== photosystem II chlorophyll A core antenna apoprotein (chloroplast) (YP_874387.1), Phaeodactylum tricornutum ==

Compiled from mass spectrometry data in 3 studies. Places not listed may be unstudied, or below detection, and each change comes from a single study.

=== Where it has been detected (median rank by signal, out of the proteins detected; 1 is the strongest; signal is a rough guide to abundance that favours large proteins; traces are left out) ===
• cultured cells (Phaeodactylum tricornutum with Marinobacter sp.); #49 of 4300 (1 study)
• cultured cells (Phaeodactylum tricornutum with Rhodophyticola sp.); #52 of 4600 (1 study)
• cultured cells; #56 of 3800 (3 studies, 8 to 220)